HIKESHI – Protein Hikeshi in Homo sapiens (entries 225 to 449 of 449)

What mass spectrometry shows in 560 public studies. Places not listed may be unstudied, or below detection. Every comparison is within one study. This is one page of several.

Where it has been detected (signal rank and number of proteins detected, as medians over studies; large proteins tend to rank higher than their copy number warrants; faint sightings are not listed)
- embryonic stem cells — #3600 of 7200 (5 studies, 1600 to 4400)
- OE33 cells — #3100 of 5500 (1 study)
- OCI-AML2 cells — #3300 of 6100 (1 study)
- HepG2 cells — #3600 of 7200 (9 studies, middle half 2800 to 3800)
- Mono-Mac-6 cells — #3300 of 6000 (1 study)
- HCT116 cells — #3500 of 6700 (17 studies, middle half 3200 to 4000)
- monocyte-derived mature dendritic cells — #2700 of 3900 (1 study)
- pancreatic cancer cells — #3600 of 7000 (2 studies, 2700 to 4500)
- PSN1 cells — #4000 of 8900 (1 study)
- PLB-985 cells — #3300 of 5900 (1 study)
- SK-N-SH cells (Homo sapiens with Severe acute respiratory syndrome coronavirus 2) — #2900 of 4600 (1 study)
- neural stem cells — #3900 of 8400 (2 studies, 3100 to 4800)
- KG-1 cells — #3300 of 6000 (1 study)
- Ewing sarcoma xenograft tumors (Homo sapiens with Mus musculus) — #3200 of 5600 (1 study)
- SW1463 cells — #4000 of 8600 (1 study)
- H441 cells — #3800 of 7700 (2 studies, 3300 to 4300)
- tumor pericytes — #3200 of 5600 (1 study)
- blood platelets — #2800 of 4100 (1 study)
- lung — #4100 of 8800 (3 studies, 4000 to 4600)
- HT-1080 cells — #3500 of 6600 (4 studies, 2900 to 4800)
- UT-7 cells — #3300 of 5900 (1 study)
- iPSC-derived microglia — #3100 of 5000 (2 studies, 1400 to 4700)
- naive pluripotent stem cells — #2800 of 4300 (1 study)
- pluripotent stem cell-derived neurons — #2800 of 4100 (1 study)
- Huh7 xenograft tumor (Homo sapiens with Mus musculus) — #2900 of 4400 (1 study)
- THP-1 cells — #3400 of 6100 (7 studies, 1500 to 4500)
- iPSC-derived retinal pigment epithelium — #3800 of 7600 (1 study)
- blood neutrophils — #2900 of 4300 (4 studies, 2500 to 3100)
- bone marrow mesenchymal stromal cells — #3400 of 5800 (1 study)
- lung tumor — #3600 of 6800 (2 studies, 2700 to 4600)
- HAP1 cells — #3700 of 7100 (9 studies, middle half 3100 to 4200)
- HPAF-II cells — #3100 of 4900 (1 study)
- Hs 578T cells — #3300 of 5500 (1 study)
- SKM-1 cells — #3500 of 6000 (1 study)
- OECM-1 cells — #3700 of 6700 (1 study)
- SW620 cells — #3700 of 6800 (3 studies, 2000 to 4000)
- EOL-1 cells — #3500 of 5900 (1 study)
- Ewing sarcoma cells — #3900 of 7300 (1 study)
- A673 cells — #3500 of 5900 (2 studies, 3000 to 4000)
- exocrine pancreas parenchyma — #3500 of 5900 (1 study)
- colorectal cancer organoids — #3600 of 6400 (1 study)
- H9 embryonic stem cells — #3100 of 4600 (1 study)
- colorectal tumor — #4500 of 10000 (1 study)
- RS4;11 cells — #3500 of 5800 (1 study)
- HFF-1 cells — #3300 of 5400 (3 studies, 2700 to 3400)
- colon mucosa — #3200 of 4900 (1 study)
- CD4+ CAR-T cells — #3300 of 5100 (1 study)
- anterior lens capsule — #3400 of 5500 (1 study)
- brain — #3300 of 5100 (3 studies, 2100 to 4200)
- A549-hACE2 cells (Homo sapiens with Severe acute respiratory syndrome coronavirus 2) — #3800 of 6700 (1 study)
- TT cells — #4200 of 8100 (1 study)
- embryoid bodies — #3200 of 4700 (1 study)
- A549-hACE2 cells — #3800 of 6700 (1 study)
- HPAC cells — #3700 of 6100 (1 study)
- OCI-AML5 cells — #3600 of 5900 (1 study)
- ERα-CALUX cells — #3200 of 4700 (1 study)
- cervical squamous cell carcinoma cells — #3700 of 6300 (1 study)
- MCF7 and T47D cells — #4000 of 7400 (1 study)
- ML-2 cells — #3600 of 5800 (1 study)
- SaOS-2 cells — #3900 of 7000 (1 study)
- AC16 cells — #3800 of 6500 (2 studies, 3700 to 3900)
- liver — #3400 of 5400 (4 studies, 3200 to 4000)
- RCC4 cells — #3800 of 6300 (1 study)
- MelJuSo cells — #3900 of 6700 (1 study)
- CD4+CCR6+ T cells — #3300 of 5000 (1 study)
- Burkitt lymphoma tumor — #3300 of 4900 (1 study)
- BT-549 cells — #3600 of 5900 (2 studies, 3200 to 4100)
- A549-ACE2 cells (Homo sapiens with Severe acute respiratory syndrome-related coronavirus) — #3600 of 5700 (1 study)
- umbilical vein endothelial cells — #3600 of 5900 (3 studies, 3500 to 4400)
- N/TERT keratinocytes — #3300 of 4700 (1 study)
- liver metastasis — #4000 of 7000 (1 study)
- AsPC-1 cells — #3900 of 6700 (1 study)
- A549-ACE2 cells (Homo sapiens with Severe acute respiratory syndrome coronavirus 2) — #3700 of 5700 (1 study)
- A549 cells (Homo sapiens with Simian adenovirus Y25 with Severe acute respiratory syndrome coronavirus 2) — #3900 of 6400 (1 study)
- jejunal enterocytes — #3800 of 6200 (1 study)
- HMC3 cells — #4400 of 8200 (1 study)
- SIG-M5 cells — #3700 of 5800 (1 study)
- GAMG cells — #4100 of 7000 (2 studies)
- Flp-In 293 cells — #4300 of 7700 (1 study)
- MFM223 and MDA-MB-231 cells — #4100 of 6900 (1 study)
- patient-derived tumoroids — #4000 of 6600 (1 study)
- U251 cells — #3600 of 5200 (1 study)
- LNCaP AI cells — #4100 of 6700 (1 study)
- U-937 cells — #4000 of 6500 (2 studies, 3900 to 4100)
- JHOC-5 cells — #4100 of 6900 (2 studies, 2200 to 6000)
- ARPE-19 cells — #4100 of 6600 (2 studies, 2500 to 5600)
- VCaP cells — #4200 of 7100 (1 study)
- organotypic epidermis — #4100 of 6700 (1 study)
- pancreatic stroma — #3700 of 5300 (1 study)
- PC-3 cells — #4600 of 8300 (2 studies)
- hTERT RPE-1 cells — #4500 of 7800 (2 studies, 4200 to 4800)
- bone marrow plasma cells — #3900 of 5900 (1 study)
- RC-K8 cells — #4600 of 7800 (1 study)
- skin tumor — #4200 of 6500 (1 study)
- iPSC-derived neuronal cells — #4600 of 7600 (1 study)
- RKO cells — #4300 of 6700 (2 studies, 3900 to 4600)
- iPSC-derived astrocytes (Homo sapiens with JC polyomavirus) — #4500 of 7600 (1 study)
- PL-21 cells — #4000 of 5700 (1 study)
- iPSC-derived neural cells — #4800 of 8300 (1 study)
- pericytes (Homo sapiens with Human immunodeficiency virus 1 with Severe acute respiratory syndrome coronavirus 2) — #4200 of 6500 (1 study)
- HaCaT cells (Homo sapiens with Human alphaherpesvirus 1) — #4300 of 6600 (1 study)
- iPSC-derived astrocytes — #4400 of 6900 (2 studies, 3900 to 4900)
- pericytes (Homo sapiens with Severe acute respiratory syndrome coronavirus 2) — #4300 of 6500 (1 study)
- 293T cells (Homo sapiens with Severe acute respiratory syndrome coronavirus 2) — #4600 of 7600 (1 study)
- 293T cells — #4600 of 7600 (1 study)
- Calu-3 cells (Homo sapiens with Severe acute respiratory syndrome coronavirus 2) — #4600 of 7500 (2 studies, 4100 to 5200)
- DU145 cells — #4200 of 6000 (1 study)
- breast — #4600 of 7300 (1 study)
- pericytes — #4300 of 6500 (1 study)
- fibroblasts — #4600 of 7300 (3 studies, 4000 to 5000)
- cancer cell lines — #4400 of 6600 (1 study)
- BJ-5ta cells — #4300 of 6400 (1 study)
- OV81.2 cells — #4600 of 7200 (1 study)
- liver sinusoidal endothelial cells — #4500 of 6800 (1 study)
- MEL202 R625G-DEG cells — #4900 of 7900 (1 study)
- pancreatic tumor — #5000 of 8200 (2 studies, 4800 to 5200)
- LPS141 cells — #4500 of 6600 (1 study)
- cultured cancer cells — #5000 of 8300 (1 study)
- WM239A cells — #4700 of 7200 (1 study)
- Huh7 cells (Homo sapiens with Severe acute respiratory syndrome coronavirus 2) — #4800 of 7600 (1 study)
- GP2d cells — #4600 of 6700 (1 study)
- synovial membrane — #4700 of 7000 (1 study)
- Calu-3 cells — #4800 of 7400 (2 studies, 4500 to 5200)
- fibroblasts (Homo sapiens with Murine respirovirus) — #4900 of 7300 (1 study)
- HFFF-TERT fibroblasts — #4800 of 7000 (1 study)
- KBM-7 cells — #5000 of 7500 (1 study)
- placenta barrier model — #4800 of 7000 (1 study)
- COR-L24 cells — #5400 of 8500 (1 study)
- OCI-Ly1 cells — #5200 of 7900 (1 study)
- NALM-6 cells — #5300 of 8100 (1 study)
- LM2 cells — #5000 of 7400 (1 study)
- HFFF-TERT fibroblasts (Homo sapiens with Vaccinia virus) — #5000 of 7200 (1 study)
- gastric cancer cell lines — #5100 of 7500 (1 study)
- foreskin fibroblasts — #5600 of 9000 (1 study)
- Flp-In T-REx 293 cells — #5500 of 8300 (1 study)
- SK-MEL-28 cells — #6200 of 11000 (1 study)
- iPSC-derived macrophages — #5700 of 9100 (1 study)
- LS180 cells — #6900 of 11000 (1 study)
- kidney tubular epithelial cells — #6300 of 9200 (1 study)

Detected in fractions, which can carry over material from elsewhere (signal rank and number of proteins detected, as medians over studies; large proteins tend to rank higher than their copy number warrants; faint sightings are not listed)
- P493-6 cells, membranes — #250 of 2700 (1 study)
- HEK293F cells, cytosol — #390 of 2900 (1 study)
- IMR-90 cells, soluble fraction — #650 of 7100 (1 study)
- SW480 cells, culture medium — #880 of 5100 (1 study)
- LS1034 cells, culture medium — #1200 of 5700 (1 study)
- MDA-MB-231 cells, cytosol — #1200 of 4200 (1 study)
- neuroblastoma xenograft, plasma membrane — #1300 of 4400 (1 study)

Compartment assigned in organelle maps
- cytosol — U2OS cells, Flp-In 293 cells, HEK293 cells, SGBS adipocytes, SGBS preadipocytes, iNeurons

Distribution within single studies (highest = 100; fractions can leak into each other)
- haematopoietic and lymphoid cancer cell lines 100, soft tissue cancer cell lines 68, ovary cancer cell lines 67, skin cancer cell lines 61, down to biliary tract cancer cell lines 25
- T47D cells 100, MCF7 cells 72, HCC1143 cells 72, SUM149PT cells 71, down to HCC1419 cells 47
- KG-1a cells 100, ME-1 cells 88, NB4 cells 77, SET-2 cells 60, down to MM6 cells 15
- A375 cells 100, RPMI-7951 cells 64, SK-MEL-1 cells 61, SK-MEL-3 cells 56, down to G-361 cells 37
- TT cells 100, COR-L24 cells 48, KYSE-270 cells 9, SU.86.86 cells 5
- Jurkat cells 100, HEK293T cells 75, CAL-33 cells 65, SK-N-AS cells 45
- HLE cells 100, HLF cells 83, Hep3B cells 45, HepG2 cells 43, down to SNU-387 cells 15
- NCI-H1975 cells 100, Jurkat cells 96, BLM cells 96, NCI-H2030 cells 95, down to LPS141 cells 38
- Panc 10.05 cells 100, MIA PaCa-2 cells 39, HPAC cells 36, AsPC-1 cells 32, down to PANC-1 cells 9
- HLE cells 100, HLF cells 83, Hep3B cells 45, HepG2 cells 43, down to PH5CH-LTm cells 8
- OVSAHO cells 100, SK-OV-3 cells 86, A2780 cells 79, CaOV3 cells 78, down to NIH:OVCAR-3 cells 42
- fractions of neural stem cells: cytosol 100, whole 75, nucleus 28

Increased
- SARS-CoV-2 infection (24 h) vs mock, in human Calu-3 cells: 1.4× (n=3)
- invasive carcinoma vs FOXJ1-negative epithelium, in laser-microdissected epithelial cells from human fallopian tube lesions and high-grade serous carcinoma: 2.3× (n=6)
- MG132 vs DMSO in cysteine-free medium, in human HEK293T cells: 2.4× (n=4)
- HNF4A DNA-binding domain deletion vs wild type, at day 9, in hepatic progenitor cells (day 9 of differentiation) derived from human embryonic stem cells: 1.7× (n=4)
- HNF4A DNA-binding domain deletion vs wild type, at day 16, in immature hepatocytes (day 16 of differentiation) derived from human embryonic stem cells: 1.6× (n=4)
- Inflachromene (5 days) vs untreated, in proliferative early-passage human IMR90 lung fibroblasts: 1.7× (n=3)
- DMAG-17 (3 days) vs untreated, in proliferative early-passage human IMR90 lung fibroblasts: 1.6× (n=3)
- iPSC 201B7 vs parental dermal fibroblasts, in human induced pluripotent stem cells 201B7 vs human dermal fibroblasts HDF1388 in culture: 3.3× (n=3)
- day 1 vs day 0 of doxycycline-induced NGN3 differentiation, in human NGN3-inducible iPSC-derived neurons (NGN3m line) differentiated in culture: 2× (n=3)
- day 3 vs day 0 of doxycycline-induced NGN3 differentiation, in human NGN3-inducible iPSC-derived neurons (NGN3m line) differentiated in culture: 1.9× (n=3)
- chronic BRAF-inhibitor resistant vs parental, both DMSO-treated, in human K029A melanoma cells: 2.8× (n=3)
- ATP6V1E1 knockdown vs non-targeting control, in lysosomes isolated by Lyso-IP from human K562 CRISPRi cells (total lysosomal extract): 1.4× (n=3)
- imatinib-resistant ImR vs parental K562, both drug-free, in human K562 chronic myeloid leukemia cells and their imatinib-resistant derivative ImR: 1.9× (n=4)
- formalin-fixed paraffin-embedded vs fresh frozen preservation, in WHO grade I meningioma tumour tissue from patients: 2.5× (n=8)
- 100 nM crenolanib vs DMSO control, in extracellular vesicles secreted by human MOLM-14 acute myeloid leukemia cells: 1.4× (n=3)
- 10 nM crenolanib plus 50 nM HPI-1 vs DMSO control, in extracellular vesicles secreted by human MOLM-14 acute myeloid leukemia cells: 1.5× (n=3)
- radioresistant OE33R vs parental radiosensitive OE33P, in human OE33 oesophageal adenocarcinoma cells: 1.6× (n=4)
- MEK inhibitor (72 h) vs DMSO, in human high-grade serous ovarian cancer cells: 1.6× (n=3)
- pancreatic ductal adenocarcinoma vs normal, in formalin-fixed paraffin-embedded pancreas tissue from people: 1.7× (n=9)
- differentiated vs undifferentiated, wild type, in human SH-SY5Y neuroblastoma cells: 1.9× (n=3)
- early-onset Alzheimer's disease vs age-matched cognitively unimpaired younger controls, in post-mortem middle temporal lobe grey matter from human donors: 1.6× (n=11)
- temozolomide for 6 days vs untreated, in human U251 glioblastoma cells under continuous temozolomide treatment: 2.2× (n=5)

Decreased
- 22Rv1 prostate cancer cells vs benign RWPE-1 cells, both in MEM, in human 22Rv1 prostate cancer cells vs human RWPE-1 benign prostate epithelial cells: 2.2× (n=3)
- 3D culture vs 2D adherent culture, control shGFP cells, in human A673 Ewing sarcoma cells: 1.3× (n=3)
- gefitinib-resistant HCC827/GR vs parental HCC827, in human HCC827 lung adenocarcinoma cells: 2.2× (n=3)
- induced hepatocytes vs iPSCs, both control, in induced hepatocytes differentiated from human iPSCs in culture vs human induced pluripotent stem cells: quantified only in iPSC control (n=5)
- Ngn2-induced neurons (18 days) vs hiPSCs, in human hiPSC-derived Ngn2-induced neurons vs human hiPSCs: 1.5× (n=2)
- aneurysm tissue without thrombus vs control aorta, in infrarenal abdominal aorta tissue from human adults: 3.4× (n=5)
- day 17 of differentiation vs day 0, in human induced pluripotent stem cells differentiated into keratinocytes in culture: 1.8× (n=5)
- day 7 of neuronal differentiation vs undifferentiated iPSCs, in human KOLF2.1J iPSCs differentiated into neurons in culture: 2.3× (n=5)
- day 10 of neuronal differentiation vs undifferentiated iPSCs, in human KOLF2.1J iPSCs differentiated into neurons in culture: 1.6× (n=5)
- day 28 of neuronal differentiation vs undifferentiated iPSCs, in human KOLF2.1J iPSCs differentiated into neurons in culture: 1.9× (n=5)
- day 5 vs day 3 of doxycycline-induced NGN3 differentiation, in human NGN3-inducible iPSC-derived neurons (NGN3m line) differentiated in culture: 1.9× (n=3)
- day 4 of differentiation vs day 0 iPSCs, in human Ff-I01 iPSCs differentiated into hepatocyte-like cells in 2D culture: 1.4× (n=2)
- day 7 of differentiation vs day 0 iPSCs, in human Ff-I01 iPSCs differentiated into hepatocyte-like cells in 2D culture: 4.4× (n=3)
- day 9 of differentiation vs day 0 iPSCs, in human Ff-I01 iPSCs differentiated into hepatocyte-like cells in 2D culture: 5.6× (n=3)
- day 11 of differentiation vs day 0 iPSCs, in human Ff-I01 iPSCs differentiated into hepatocyte-like cells in 2D culture: 6.9× (n=3); this study has 3 more such comparisons
- apical-out suspension culture vs Matrigel culture, both in differentiation medium for 6 days, in human jejunal enteroids derived from adult stem cells: 3.6× (n=4)
- TGF-β1 (10 days) vs untreated, in human MCF10A cells: 1.3× (n=2)
- co-culture with neural progenitor cells vs spheroids alone, in human MCF-7 breast cancer cells FACS-sorted from 3D spheroids: 1.7× (n=4)
- PRLX-93936 (500 nM, 10 h) vs DMSO, in human PANC-1 pancreatic cancer cells: 1.7× (n=3)
- 5 uM brequinar (24 h) vs DMSO, in human PaTu-8902 pancreatic cancer cells: 1.5× (n=3)
- 500 nM brequinar (7 days) vs DMSO, in human PaTu-8902 pancreatic cancer cells: 1.8× (n=3)
- 5 uM brequinar (7 days) vs DMSO, in human PaTu-8902 pancreatic cancer cells: 1.7× (n=3)
- PC3 prostate cancer cells vs benign RWPE-1 cells, both in MEM, in human PC3 prostate cancer cells vs human RWPE-1 benign prostate epithelial cells: 3.6× (n=3)
- palbociclib alone (enlarged) vs palbociclib plus Torin1 for 6 days, in human RPE1 cells arrested in G1 with palbociclib: 1.3× (n=3)
- enlarged cells vs contact-inhibited cells, both in palbociclib for 6 days, in human RPE1 cells arrested in G1 with palbociclib: 1.6× (n=3)
- 500 nM decitabine vs untreated, in human SKOV3-IP1 ovarian cancer cells: 1.5× (n=3)
- M1-like polarization (IFN-gamma + LPS) vs M0 macrophages, in PMA-differentiated human THP-1 macrophages: 1.6× (n=3)
- etoposide-resistant WERI-ETOR vs parental WERI-RB1, in human WERI-RB1 retinoblastoma cells: 2× (n=5)

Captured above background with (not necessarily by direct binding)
- 673A-Ald probe pull-down vs DMSO no-probe control, in streptavidin pull-downs from human cells with doxycycline-induced NRAS Q61R expression after 14 days of senescence induction: quantified only in 673A-Ald probe (n=4)

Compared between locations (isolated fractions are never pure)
- primary adipocytes vs stromal vascular fraction, in Homo sapiens: 1.6× higher (n=7)
- nucleus vs cytosol, resting cells, in Homo sapiens CD4+ T cells: 4.4× lower (n=3)
- membrane/organelle fraction vs cytosol, resting cells, in Homo sapiens CD4+ T cells: 3.5× lower (n=3)
- isolated cerebral vessels vs bulk cortical tissue, in cortical brain tissue of healthy adult humans: 2.5× lower (n=4)
- cultured fibroblasts vs cultured keratinocytes, in Homo sapiens: 6.3× higher (n=5)
- foreskin fibroblasts vs H9 embryonic stem cells, in Homo sapiens: 1.6× lower (n=3)
- nuclear fraction vs cytoplasmic fraction, in Homo sapiens HEK293F cells: 2.8× lower (n=4)
- HepG2 cells vs PH5CH hepatocytes, in Homo sapiens: 1.7× higher (n=3)
- HLE cells vs PH5CH hepatocytes, in Homo sapiens: 3.7× higher (n=3)
- 100,000 g pellet vs 10,000 g pellet, in extracellular vesicles from conditioned medium of human Jurkat cells: 1.9× lower (n=3)
- KURAMOCHI vs OVSAHO cells, in Homo sapiens: 1.5× lower (n=6)
- KURAMOCHI vs NIHOVCAR3 cells, in Homo sapiens: 1.6× higher (n=6)
- nucleus vs whole cell input, in human neural stem cells: 2.4× lower (n=4)
- nucleus vs cytosol, in human neural stem cells: 3.3× lower (n=4)
- PC3 vs 22RV1 cells, both vehicle controls in full medium, in Homo sapiens: 7.1× lower (n=2)